## CTTN – SH3 domain-containing protein in Gallus gallus

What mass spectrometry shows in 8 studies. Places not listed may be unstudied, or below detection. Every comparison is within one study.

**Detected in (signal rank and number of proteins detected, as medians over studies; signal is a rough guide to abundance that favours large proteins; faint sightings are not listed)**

  bursa of Fabricius (Gallus gallus with Reticuloendotheliosis virus)  rank 270 of 5600 (1 study)
  embryonic fibroblasts  rank 220 of 2300 (1 study)
  chondrogenic micromass culture  rank 740 of 5900 (1 study)
  brain  rank 890 of 6300 (1 study)
  liver  rank 2400 of 5300 (1 study)
  midbrain  rank 2500 of 5800 (1 study)

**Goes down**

  day 15 vs day 1 of chondrogenic culture, in chondrogenic micromass cultures from chicken embryonic limb bud chondroprogenitor cells: 1.7x (n=3)
  day 6 vs day 1 of chondrogenic culture, in chondrogenic micromass cultures from chicken embryonic limb bud chondroprogenitor cells: 1.6x (n=3)

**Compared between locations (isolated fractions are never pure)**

  migrasomes (trypsin) vs cell body, in Gallus gallus embryo cells: 1.6x lower (n=2)

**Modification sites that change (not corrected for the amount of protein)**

  S417 phosphorylation (A0A3Q2UHE4): diapause (cold storage at 16 °C for about a week) vs fresh, in chicken embryos (blastoderm): 1.5x lower (n=3)
  T363+S367 phosphorylation (A0A3Q2UHE4): diapause (cold storage at 16 °C for about a week) vs fresh, in chicken embryos (blastoderm): 1.4x lower (n=3)